Protein composition of Nigerian black-necked spitting cobra (Naja nigricollis) venom

Venom was collected from adult male wild-caught black-necked spitting cobras in northern (Kaduna) and southern (Ibadan) Nigeria and pooled. The samples from both regions are combined here to describe the species' venom as a whole. Spitting cobra venom causes local tissue necrosis and can blind when sprayed into the eyes. Proteins were identified by matching against elapid venom sequences, so many carry names of related proteins from other cobras.

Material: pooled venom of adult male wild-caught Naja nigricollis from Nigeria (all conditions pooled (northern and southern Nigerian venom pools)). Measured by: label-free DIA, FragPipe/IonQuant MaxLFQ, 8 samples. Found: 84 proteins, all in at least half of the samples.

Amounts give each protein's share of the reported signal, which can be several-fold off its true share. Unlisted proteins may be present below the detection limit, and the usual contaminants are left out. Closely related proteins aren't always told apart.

P01467 (Cytotoxin 1) from Naja nigricollis: 140000 ppm; P00605 (Phospholipase A2 'basic') from Naja nigricollis: 120000 ppm; P0DSN1 (Naniproin) from Naja nigricollis: 89000 ppm; P60043 (Basic phospholipase A2 1) from Naja nigricollis: 84000 ppm; P00603 (Basic phospholipase A2 CM-II) from Naja nigricollis: 84000 ppm; P01452 (Cytotoxin 4) from Naja nigricollis: 56000 ppm; P25517 (Cytotoxin 5) from Naja nigricollis: 51000 ppm; Q7T1K6 (Cysteine-rich venom protein natrin-1) from Naja nigricollis: 29000 ppm; Q10749 (Snake venom metalloproteinase-disintegrin-like mocarhagin) from Naja nigricollis: 23000 ppm; P0DJ43 (Zinc metalloproteinase-disintegrin-like mikarin) from Micropechis ikaheca: 21000 ppm; A0A8C6XIQ9 (Uncharacterized protein) from Naja nigricollis: 20000 ppm; A0A2H6MYK4 (Disintegrin domain-containing protein) from Micrurus carvalhoi: 19000 ppm; P60589 (Nawaprin) from Naja nigricollis: 18000 ppm; P01400 (Weak toxin S4C11) from Naja nigricollis: 17000 ppm; ENDOD1 (Endonuclease domain-containing 1 protein) from Ophiophagus hannah: 16000 ppm; Q5YF89 (Venom nerve growth factor 2) from Naja nigricollis: 16000 ppm; P84808 (Cysteine-rich venom protein kaouthin-2) from Naja nigricollis: 13000 ppm; P01454 (Cytotoxin 9) from Naja nigricollis: 12000 ppm; P82942 (Hemorrhagic metalloproteinase-disintegrin-like kaouthiagin) from Naja nigricollis: 11000 ppm; U3EPC7 (Metalloproteinase (Type III) 1) from Micrurus fulvius: 11000 ppm; A0A2D4P0S5 (Disintegrin domain-containing protein) from Micrurus surinamensis: 9700 ppm; C0HM08 (Alpha-elapitoxin-Nn2a) from Naja nigricollis: 9000 ppm.
P01468 (Cytotoxin 1) from Naja nigricollis: 7600 ppm; Q7ZT98 (Cysteine-rich venom protein ophanin) from Ophiophagus hannah: 7100 ppm; P01389 (Long neurotoxin 1) from Naja nigricollis: 6900 ppm, found in 4 of 8; P25678 (Weak toxin CM-2a) from Naja nigricollis: 6800 ppm, found in 4 of 8; Q9W717 (Neurotoxin-like protein NTL2) from Naja nigricollis: 6800 ppm; P01457 (Cytotoxin 5) from Naja nigricollis: 6800 ppm; A0A8C6XIZ9 (Uncharacterized protein) from Naja nigricollis: 6600 ppm; D5LMJ3 (Zinc metalloproteinase-disintegrin-like atrase-A) from Naja nigricollis: 6100 ppm; P00601 (Acidic phospholipase A2 DE-III) from Naja nigricollis: 3400 ppm; A0A8C6XAL5 (Snake venom 5'-nucleotidase) from Naja nigricollis: 3200 ppm; P01415 (Weak toxin CM-2) from Naja nigricollis: 3000 ppm, found in 4 of 8; A8QL58 (L-amino-acid oxidase) from Naja nigricollis: 3000 ppm; P01463 (Cytotoxin 2) from Naja nigricollis: 3000 ppm, found in 7 of 8; A0A194AT78 (Venom nerve growth factor) from Micrurus tener: 2900 ppm; D3TTC2 (Zinc metalloproteinase-disintegrin-like atragin) from Naja nigricollis: 2800 ppm; Gpx3 (Glutathione peroxidase) from Ophiophagus hannah: 2600 ppm; F8J2D3 (Phospholipase-B 81) from Drysdalia coronoides: 2600 ppm; P14556 (Basic phospholipase A2 nigexine) from Naja nigricollis: 2600 ppm; A0A2D4FR34 (SMB domain-containing protein) from Micrurus corallinus: 2500 ppm; Q4JHE2 (L-amino-acid oxidase) from Notechis scutatus: 2400 ppm; A0A2D0TC04 (Venom phosphodiesterase) from Naja nigricollis: 2200 ppm; A8QL51 (L-amino-acid oxidase) from Bungarus multicinctus: 1800 ppm.
R4FIL7 (SVMP-Hop-36) from Hoplocephalus bungaroides: 1800 ppm, found in 4 of 8; A0A194AR91 (Metalloproteinase type III 2) from Micrurus tener: 1700 ppm; P00600 (Acidic phospholipase A2 DE-II) from Naja nigricollis: 1500 ppm, found in 7 of 8; A0A2D4H732 (Peptidase M12B domain-containing protein) from Micrurus lemniscatus: 1500 ppm; A0A194AS98 (Snake venom 5'-nucleotidase) from Micrurus tener: 1400 ppm; P68417 (Short neurotoxin 1) from Naja nigricollis: 1300 ppm, found in 7 of 8; A0A898ILL7 (Snake venom metalloprotease) from Calliophis bivirgatus: 1200 ppm; R4FID0 (Amine oxidase) from Denisonia devisi: 1200 ppm; A0A8C6Y285 (Peptidase S1 domain-containing protein) from Naja nigricollis: 1100 ppm; A0A8C6YFU2 (C-type lectin domain-containing protein) from Naja nigricollis: 1100 ppm; QSOX1 (Sulfhydryl oxidase) from Ophiophagus hannah: 1000 ppm, found in 7 of 8; Q91132 (Cobra venom factor) from Naja nigricollis: 940 ppm; A8QL53 (Snake venom serine protease NaSP) from Naja nigricollis: 930 ppm; A0A2D4H759 (Peptidase M12B domain-containing protein) from Micrurus lemniscatus: 920 ppm; A0A2D4HN84 (Phospholipase B-like) from Micrurus lemniscatus: 920 ppm; A0A8C7E4F1 (Uncharacterized protein) from Naja nigricollis: 870 ppm; PSAP (Proactivator polypeptide) from Ophiophagus hannah: 710 ppm; P00602 (Acidic phospholipase A2 CM-I) from Naja nigricollis: 640 ppm, found in 4 of 8; R4G2D3 (SVMP-Aca-4) from Acanthophis wellsi: 590 ppm; P0DUK7 (Mu-elapitoxin-Na1a) from Naja nigricollis: 570 ppm, found in 4 of 8; L345_09802 (IF rod domain-containing protein) from Ophiophagus hannah: 570 ppm; U3FCL7 (78 kDa glucose-regulated protein) from Micrurus fulvius: 560 ppm.
MRPL16 (Large ribosomal subunit protein uL16m) from Ophiophagus hannah: 440 ppm; P0DL15 (Cysteine-rich venom protein annuliferin-b) from Naja nigricollis: 410 ppm; A0A2D4LA60 (Vascular endothelial growth factor C) from Micrurus spixii: 410 ppm; R4G2L2 (CRiSP-Sut-27) from Suta fasciata: 400 ppm; Q2VBN8 (Beta-cardiotoxin CTX9) from Ophiophagus hannah: 360 ppm; U3FZ98 (Mesencephalic astrocyte-derived neurotrophic factor) from Micrurus fulvius: 340 ppm, found in 7 of 8; A8QL55 (Complement-depleting factor) from Ophiophagus hannah: 330 ppm, found in 7 of 8; P0DI91 (L-amino-acid oxidase) from Naja nigricollis: 300 ppm, found in 7 of 8; Q98961 (Cytotoxin 5) from Naja nigricollis: 300 ppm, found in 7 of 8; A0A194ARE6 (Amine oxidase) from Micrurus tener: 230 ppm; U3FZ83 (Protein disulfide-isomerase A6) from Micrurus fulvius: 220 ppm, found in 6 of 8; A0A024AXX7 (p-III snake venom metalloprotease) from Micropechis ikaheca: 210 ppm, found in 5 of 8; Ecm1 (Extracellular matrix protein 1) from Ophiophagus hannah: 190 ppm, found in 6 of 8; A0A2D4ILD7 (alkaline phosphatase) from Micrurus lemniscatus: 190 ppm, found in 6 of 8; RNASET2 (Ribonuclease T2) from Ophiophagus hannah: 190 ppm, found in 7 of 8; A0A2H6NF50 (Serpin domain-containing protein) from Micrurus carvalhoi: 160 ppm, found in 7 of 8; A0A2D4IN36 (N-acetylglucosamine-6-sulfatase) from Micrurus lemniscatus: 120 ppm, found in 5 of 8; Q3HXZ0 (Venom nerve growth factor 2) from Oxyuranus microlepidotus: 54 ppm, found in 4 of 8.

Cytotoxins (three-finger toxins that disrupt cell membranes) and basic phospholipases A2 dominate the list. This fits the tissue-destroying, cytotoxic character of spitting cobra venom. Neurotoxic three-finger toxins, cysteine-rich venom proteins, metalloproteinases and L-amino-acid oxidases are present at lower levels. The replicate measurements are repeats of venom pooled from a small number of snakes per region, so they do not capture variation between individuals.